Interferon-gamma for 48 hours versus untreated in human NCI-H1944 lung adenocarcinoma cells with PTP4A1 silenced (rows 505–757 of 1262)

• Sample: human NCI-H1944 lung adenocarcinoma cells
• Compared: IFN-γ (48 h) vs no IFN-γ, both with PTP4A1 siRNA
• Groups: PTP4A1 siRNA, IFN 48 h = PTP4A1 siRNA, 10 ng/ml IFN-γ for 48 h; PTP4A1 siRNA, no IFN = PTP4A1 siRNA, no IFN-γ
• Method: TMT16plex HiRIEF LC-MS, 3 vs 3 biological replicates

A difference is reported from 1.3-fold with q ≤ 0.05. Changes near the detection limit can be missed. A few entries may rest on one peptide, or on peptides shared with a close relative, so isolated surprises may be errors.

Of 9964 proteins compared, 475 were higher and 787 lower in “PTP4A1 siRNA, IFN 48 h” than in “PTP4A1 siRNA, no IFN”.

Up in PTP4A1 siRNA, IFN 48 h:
gene	protein_name	factor	replicates_agreeing
FAS	Tumor necrosis factor receptor superfamily member 6	1.5-fold	3/3
TBX15	T-box transcription factor TBX15	1.5-fold	3/3
NDFIP1	NEDD4 family-interacting protein 1	1.5-fold	3/3
AMOTL2	Angiomotin-like protein 2	1.5-fold	3/3
LAPTM4A	Lysosomal-associated transmembrane protein 4A	1.5-fold	3/3
SNAP91	Clathrin coat assembly protein AP180	1.5-fold	3/3
PARP10	Protein mono-ADP-ribosyltransferase PARP10	1.5-fold	3/3
TGIF2LX	Homeobox protein TGIF2LX	1.5-fold	3/3
IFIT1	Antiviral innate immune response effector IFIT1	1.5-fold	3/3
SGTB	Small glutamine-rich tetratricopeptide repeat-containing protein beta	1.5-fold	3/3
SDS	L-serine dehydratase/L-threonine deaminase	1.5-fold	3/3
BACH1	Transcription regulator protein BACH1	1.5-fold	3/3
PTPDC1	Protein tyrosine phosphatase domain-containing protein 1	1.5-fold	3/3
HLA-DMA	HLA class II histocompatibility antigen, DM alpha chain	1.5-fold	3/3
TRIM31	E3 ubiquitin-protein ligase TRIM31	1.5-fold	3/3
SEPSECS	O-phosphoseryl-tRNA(Sec) selenium transferase	1.5-fold	3/3
REPS2	RalBP1-associated Eps domain-containing protein 2	1.5-fold	3/3
ERAP2	Endoplasmic reticulum aminopeptidase 2	1.5-fold	3/3
ZNF91	Zinc finger protein 91	1.5-fold	3/3
RHBDD1	Rhomboid-related protein 4	1.5-fold	3/3
ARAP2	Arf-GAP with Rho-GAP domain, ANK repeat and PH domain-containing protein 2	1.5-fold	3/3
ATP8B2	Phospholipid-transporting ATPase ID	1.4-fold	3/3
ULK1	Serine/threonine-protein kinase ULK1	1.4-fold	3/3
TGM2	Protein-glutamine gamma-glutamyltransferase 2	1.4-fold	3/3
SLC16A6	Monocarboxylate transporter 7	1.4-fold	3/3
ATXN1	Ataxin-1	1.4-fold	3/3
UPP1	Uridine phosphorylase 1	1.4-fold	3/3
ACSM5	Acyl-coenzyme A synthetase ACSM5, mitochondrial	1.4-fold	3/3
SLC39A14	Metal cation symporter ZIP14	1.4-fold	3/3
CBLB	E3 ubiquitin-protein ligase CBL-B	1.4-fold	3/3
HELZ2	3'-5' exoribonuclease HELZ2	1.4-fold	3/3
ZNF568	Zinc finger protein 568	1.4-fold	3/3
EIF4EBP1	Eukaryotic translation initiation factor 4E-binding protein 1	1.4-fold	3/3
GGT5	Glutathione hydrolase 5 proenzyme	1.4-fold	3/3
CCPG1	Cell cycle progression protein 1	1.4-fold	3/3
XRN1	5'-3' exoribonuclease 1	1.4-fold	3/3
DDX60	Probable ATP-dependent RNA helicase DDX60	1.4-fold	3/3
FBXL20	F-box/LRR-repeat protein 20	1.4-fold	3/3
C5AR1	C5a anaphylatoxin chemotactic receptor 1	1.4-fold	3/3
MDM2	E3 ubiquitin-protein ligase Mdm2	1.4-fold	3/3
ETV7	Transcription factor ETV7	1.4-fold	3/3
SLC35F5	Solute carrier family 35 member F5	1.4-fold	3/3
MB21D2	Nucleotidyltransferase MB21D2	1.4-fold	3/3
TAX1BP1	Tax1-binding protein 1	1.4-fold	3/3
GLIPR2	Golgi-associated plant pathogenesis-related protein 1	1.4-fold	3/3
DDIT3	DNA damage inducible transcript 3	1.4-fold	3/3
SQSTM1	Sequestosome-1	1.4-fold	3/3
PCK2	Phosphoenolpyruvate carboxykinase [GTP], mitochondrial	1.4-fold	3/3
RPS6KA5	Ribosomal protein S6 kinase alpha-5	1.4-fold	3/3
PTP4A3	Protein tyrosine phosphatase type IVA 3	1.4-fold	3/3
CEP120	Centrosomal protein of 120 kDa	1.4-fold	3/3
ZNF236	Zinc finger protein 236	1.4-fold	3/3
ATP5MG	ATP synthase F(0) complex subunit g, mitochondrial	1.4-fold	3/3
WDR45	WD repeat domain phosphoinositide-interacting protein 4	1.4-fold	3/3
SLC12A7	Solute carrier family 12 member 7	1.4-fold	3/3
DHX58	ATP-dependent RNA helicase DHX58	1.4-fold	3/3
ABCB1	ATP-dependent translocase ABCB1	1.4-fold	3/3
SLC31A1	High affinity copper uptake protein 1	1.4-fold	3/3
ABTB1	Ankyrin repeat and BTB/POZ domain-containing protein 1	1.4-fold	3/3
PPFIBP2	Liprin-beta-2	1.4-fold	3/3
LONRF3	LON peptidase N-terminal domain and RING finger protein 3	1.4-fold	3/3
TMEM219	Insulin-like growth factor-binding protein 3 receptor	1.4-fold	3/3
PNPLA8	Calcium-independent phospholipase A2-gamma	1.4-fold	3/3
ABCC6	ATP-binding cassette sub-family C member 6	1.4-fold	3/3
ZCWPW1	Zinc finger CW-type PWWP domain protein 1	1.4-fold	3/3
LACTB	Serine beta-lactamase-like protein LACTB, mitochondrial	1.4-fold	3/3
TNFRSF10D	Tumor necrosis factor receptor superfamily member 10D	1.4-fold	3/3
CD55	Complement decay-accelerating factor	1.4-fold	3/3
TNFAIP3	Tumor necrosis factor alpha-induced protein 3	1.4-fold	3/3
ZBTB41	Zinc finger and BTB domain-containing protein 41	1.4-fold	3/3
THRB	Thyroid hormone receptor beta	1.4-fold	3/3
CRYBG1	Beta/gamma crystallin domain-containing protein 1	1.4-fold	3/3
TCEA1	Transcription elongation factor A protein 1	1.4-fold	3/3
CDC42SE2	CDC42 small effector protein 2	1.4-fold	3/3
PANX1	Pannexin-1	1.4-fold	3/3
CD40	Tumor necrosis factor receptor superfamily member 5	1.4-fold	3/3
FMR1	Fragile X messenger ribonucleoprotein 1	1.4-fold	3/3
NPC1L1	NPC1-like intracellular cholesterol transporter 1	1.4-fold	3/3
RNF19A	E3 ubiquitin-protein ligase RNF19A	1.4-fold	3/3
IL18R1	Interleukin-18 receptor 1	1.4-fold	3/3
ETFBKMT	Electron transfer flavoprotein beta subunit lysine methyltransferase	1.4-fold	3/3
IFI30	Gamma-interferon-inducible lysosomal thiol reductase	1.4-fold	3/3
GALC	Galactocerebrosidase	1.4-fold	3/3
AHNAK2	Protein AHNAK2	1.4-fold	3/3
ALPK1	Alpha-protein kinase 1	1.4-fold	3/3
PPP1R15A	Protein phosphatase 1 regulatory subunit 15A	1.4-fold	3/3
TUBE1	Tubulin epsilon chain	1.4-fold	3/3
SAMD11	Sterile alpha motif domain-containing protein 11	1.4-fold	3/3
DENND4A	C-myc promoter-binding protein	1.4-fold	3/3
MOV10	Helicase MOV-10	1.4-fold	3/3
DCP1B	mRNA-decapping enzyme 1B	1.4-fold	3/3
JMY	Junction-mediating and -regulatory protein	1.4-fold	3/3
ATP11C	Phospholipid-transporting ATPase IG	1.4-fold	3/3
TCHH	Trichohyalin	1.4-fold	3/3
AARS1	Alanine--tRNA ligase, cytoplasmic	1.4-fold	3/3
IRF9	Interferon regulatory factor 9	1.4-fold	3/3
ISCU	Iron-sulfur cluster assembly enzyme ISCU	1.4-fold	3/3
TFPI	Tissue factor pathway inhibitor	1.4-fold	3/3
VCPIP1	Deubiquitinating protein VCPIP1	1.4-fold	3/3
GSDMD	Gasdermin-D	1.4-fold	3/3
LRATD1	Protein LRATD1	1.4-fold	3/3
CHMP1B	Charged multivesicular body protein 1b	1.4-fold	3/3
HELB	DNA helicase B	1.4-fold	3/3
SEC16B	Protein transport protein Sec16B	1.4-fold	3/3
C9orf43	Uncharacterized protein C9orf43	1.4-fold	3/3
FBXO6	F-box only protein 6	1.4-fold	3/3
ERCC5	DNA excision repair protein ERCC-5	1.4-fold	3/3
MIDEAS	Mitotic deacetylase-associated SANT domain protein	1.4-fold	3/3
CPEB4	Cytoplasmic polyadenylation element-binding protein 4	1.4-fold	3/3
JUNB	Transcription factor JunB	1.4-fold	3/3
SH3TC1	SH3 domain and tetratricopeptide repeat-containing protein 1	1.4-fold	3/3
PSAT1	Phosphoserine aminotransferase	1.4-fold	3/3
FAM241A	Uncharacterized protein FAM241A	1.4-fold	3/3
ABCA1	Phospholipid-transporting ATPase ABCA1	1.4-fold	3/3
ZFTRAF1	Zinc finger TRAF-type-containing protein 1	1.4-fold	3/3
LZTS1	Leucine zipper putative tumor suppressor 1	1.4-fold	3/3
DOCK4	Dedicator of cytokinesis protein 4	1.4-fold	3/3
MUC16	Mucin-16	1.4-fold	3/3
TMEM167A	Protein kish-A	1.4-fold	3/3
COQ8A	Atypical kinase COQ8A, mitochondrial	1.4-fold	3/3
LMTK2	Serine/threonine-protein kinase LMTK2	1.4-fold	3/3
CYP24A1	1,25-dihydroxyvitamin D(3) 24-hydroxylase, mitochondrial	1.4-fold	3/3
ZNF701	Zinc finger protein 701	1.4-fold	3/3
BCL10	B-cell lymphoma/leukemia 10	1.4-fold	3/3
RHBDF2	Inactive rhomboid protein 2	1.4-fold	3/3
RELL1	RELT-like protein 1	1.4-fold	3/3

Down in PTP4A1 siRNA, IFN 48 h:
gene	description	factor	replicates_agreeing
ATG4B	Cysteine protease ATG4B	1.6-fold	3/3
RBBP8	DNA endonuclease RBBP8	1.6-fold	3/3
HCFC2	Host cell factor 2	1.6-fold	3/3
SLC9C2	Sodium/hydrogen exchanger 11	1.6-fold	3/3
ANKRD39	Ankyrin repeat domain-containing protein 39	1.6-fold	3/3
SHROOM3	Protein Shroom3	1.6-fold	3/3
TNRC6A	Trinucleotide repeat-containing gene 6A protein	1.6-fold	3/3
BCL7B	B-cell CLL/lymphoma 7 protein family member B	1.6-fold	3/3
ETNK1	Ethanolamine kinase 1	1.6-fold	3/3
OIP5	Protein Mis18-beta	1.6-fold	3/3
HYLS1	Centriolar and ciliogenesis-associated protein HYLS1	1.6-fold	3/3
PTOV1	Prostate tumor-overexpressed gene 1 protein	1.6-fold	3/3
TACC3	Transforming acidic coiled-coil-containing protein 3	1.6-fold	3/3
VAV3	Guanine nucleotide exchange factor VAV3	1.6-fold	3/3
SKA1	SKA complex subunit 1	1.6-fold	3/3
GAS8	Dynein regulatory complex subunit 4	1.6-fold	3/3
RAB30	Ras-related protein Rab-30	1.6-fold	3/3
VSIG10L	V-set and immunoglobulin domain-containing protein 10-like	1.6-fold	3/3
G2E3	G2/M phase-specific E3 ubiquitin-protein ligase	1.6-fold	3/3
STXBP4	Syntaxin-binding protein 4	1.6-fold	3/3
BARD1	BRCA1-associated RING domain protein 1	1.6-fold	3/3
CLU	Clusterin	1.6-fold	3/3
CENPL	Centromere protein L	1.6-fold	3/3
DYNC2LI1	Cytoplasmic dynein 2 light intermediate chain 1	1.6-fold	3/3
AOX1	Aldehyde oxidase	1.6-fold	3/3
SDCBP2	Syntenin-2	1.6-fold	3/3
CDC123	Translation initiation factor eIF2 assembly protein	1.6-fold	3/3
CENPK	Centromere protein K	1.6-fold	3/3
FAT1	Protocadherin Fat 1	1.6-fold	3/3
TIMP3	Metalloproteinase inhibitor 3	1.6-fold	3/3
CLSTN1	Calsyntenin-1	1.6-fold	3/3
BMP1	Bone morphogenetic protein 1	1.6-fold	3/3
HMCES	Abasic site processing protein HMCES	1.6-fold	3/3
ESPL1	Separin	1.6-fold	3/3
CLTRN	Collectrin	1.5-fold	3/3
S100A4	Protein S100-A4	1.5-fold	3/3
PTTG1	Securin	1.5-fold	3/3
HSPB8	Heat shock protein beta-8	1.5-fold	3/3
E2F1	Transcription factor E2F1	1.5-fold	3/3
FOLR1	Folate receptor alpha	1.5-fold	3/3
STYK1	Tyrosine-protein kinase STYK1	1.5-fold	3/3
CCDC32	Coiled-coil domain-containing protein 32	1.5-fold	3/3
BDNF	Neurotrophic factor BDNF precursor form	1.5-fold	3/3
XRCC3	DNA repair protein XRCC3	1.5-fold	3/3
RPUSD1	RNA pseudouridylate synthase domain-containing protein 1	1.5-fold	3/3
E2F6	Transcription factor E2F6	1.5-fold	3/3
ZBTB38	Zinc finger and BTB domain-containing protein 38	1.5-fold	3/3
ZHX3	Zinc fingers and homeoboxes protein 3	1.5-fold	3/3
SGSM3	Small G protein signaling modulator 3	1.5-fold	3/3
DOK4	Docking protein 4	1.5-fold	3/3
MELK	Maternal embryonic leucine zipper kinase	1.5-fold	3/3
CST3	Cystatin-C	1.5-fold	3/3
TRIM16	Tripartite motif-containing protein 16	1.5-fold	3/3
SYNPO2	Synaptopodin-2	1.5-fold	3/3
C6orf132	Uncharacterized protein C6orf132	1.5-fold	3/3
SKA3	Spindle and kinetochore-associated protein 3	1.5-fold	3/3
FBXL6	F-box/LRR-repeat protein 6	1.5-fold	3/3
FOXC1	Forkhead box protein C1	1.5-fold	3/3
ATP6V1C2	V-type proton ATPase subunit C 2	1.5-fold	3/3
EPS8L3	Epidermal growth factor receptor kinase substrate 8-like protein 3	1.5-fold	3/3
DTL	Denticleless protein homolog	1.5-fold	3/3
MAP7D1	MAP7 domain-containing protein 1	1.5-fold	3/3
CGN	Cingulin	1.5-fold	3/3
LDB1	LIM domain-binding protein 1	1.5-fold	3/3
FGFR3	Fibroblast growth factor receptor 3	1.5-fold	3/3
FSD1L	FSD1-like protein	1.5-fold	3/3
FANCM	Fanconi anemia group M protein	1.5-fold	3/3
POC1A	POC1 centriolar protein homolog A	1.5-fold	3/3
PTGS2	Prostaglandin G/H synthase 2	1.5-fold	3/3
TRNP1	TMF-regulated nuclear protein 1	1.5-fold	3/3
EDRF1	Erythroid differentiation-related factor 1	1.5-fold	3/3
MIS18BP1	Mis18-binding protein 1	1.5-fold	3/3
RGS3	Regulator of G-protein signaling 3	1.5-fold	3/3
STK33	Serine/threonine-protein kinase 33	1.5-fold	3/3
CEP55	Centrosomal protein of 55 kDa	1.5-fold	3/3
CENPI	Centromere protein I	1.5-fold	3/3
TIMM17A	Mitochondrial import inner membrane translocase subunit Tim17-A	1.5-fold	3/3
CENPU	Centromere protein U	1.5-fold	3/3
CENPP	Centromere protein P	1.5-fold	3/3
EHF	ETS homologous factor	1.5-fold	3/3
MTG2	Mitochondrial ribosome-associated GTPase 2	1.5-fold	3/3
FA2H	Fatty acid 2-hydroxylase	1.5-fold	3/3
FGL1	Fibrinogen-like protein 1	1.5-fold	3/3
KIF11	Kinesin-like protein KIF11	1.5-fold	3/3
FIGNL1	Fidgetin-like protein 1	1.5-fold	3/3
DONSON	Protein downstream neighbor of Son	1.5-fold	3/3
TCAF1	TRPM8 channel-associated factor 1	1.5-fold	3/3
TIMM8B	Mitochondrial import inner membrane translocase subunit Tim8 B	1.5-fold	3/3
REXO5	RNA exonuclease 5	1.5-fold	3/3
APBB2	Amyloid beta precursor protein binding family B member 2	1.5-fold	3/3
APEX2	DNA-(apurinic or apyrimidinic site) endonuclease 2	1.5-fold	3/3
EPS8L1	Epidermal growth factor receptor kinase substrate 8-like protein 1	1.5-fold	3/3
FXYD2	Sodium/potassium-transporting ATPase subunit gamma	1.5-fold	3/3
TM4SF20	Transmembrane 4 L6 family member 20	1.5-fold	3/3
PBK	Lymphokine-activated killer T-cell-originated protein kinase	1.5-fold	3/3
MTBP	Mdm2-binding protein	1.5-fold	3/3
C14orf119	Uncharacterized protein C14orf119	1.5-fold	3/3
HMOX1	Heme oxygenase 1	1.5-fold	3/3
MASTL	Serine/threonine-protein kinase greatwall	1.5-fold	3/3
CCDC85B	Coiled-coil domain-containing protein 85B	1.5-fold	3/3
PAIP2	Polyadenylate-binding protein-interacting protein 2	1.5-fold	3/3
TMEM131L	Transmembrane protein 131-like	1.5-fold	3/3
FAIM	Fas apoptotic inhibitory molecule 1	1.5-fold	3/3
KLHL22	Kelch-like protein 22	1.5-fold	3/3
POLQ	DNA polymerase theta	1.5-fold	3/3
CCNB2	G2/mitotic-specific cyclin-B2	1.5-fold	3/3
CNTN1	Contactin-1	1.5-fold	3/3
MAGEA3	Melanoma-associated antigen 3	1.5-fold	3/3
C5orf34	Uncharacterized protein C5orf34	1.5-fold	3/3
ATPSCKMT	ATP synthase subunit C lysine N-methyltransferase	1.5-fold	3/3
EGFL7	Epidermal growth factor-like protein 7	1.5-fold	3/3
PRIM1	DNA primase small subunit	1.5-fold	3/3
CCN3	CCN family member 3	1.5-fold	3/3
LYPD1	Ly6/PLAUR domain-containing protein 1	1.5-fold	3/3
METTL2B	tRNA N(3)-cytidine methyltransferase METTL2B	1.5-fold	3/3
CUEDC2	CUE domain-containing protein 2	1.5-fold	3/3
NDN	Necdin	1.5-fold	3/3
CEP97	Centrosomal protein of 97 kDa	1.5-fold	3/3
MYBL2	Myb-related protein B	1.5-fold	3/3
FBH1	F-box DNA helicase 1	1.5-fold	3/3
FDFT1	Squalene synthase	1.5-fold	3/3
FBXO44	F-box only protein 44	1.5-fold	3/3
WDHD1	WD repeat and HMG-box DNA-binding protein 1	1.5-fold	3/3
BTG3	Protein BTG3	1.5-fold	3/3
CDC45	Cell division control protein 45 homolog	1.5-fold	3/3
GTF2I	General transcription factor II-I	1.5-fold	3/3
KIF14	Kinesin-like protein KIF14	1.5-fold	3/3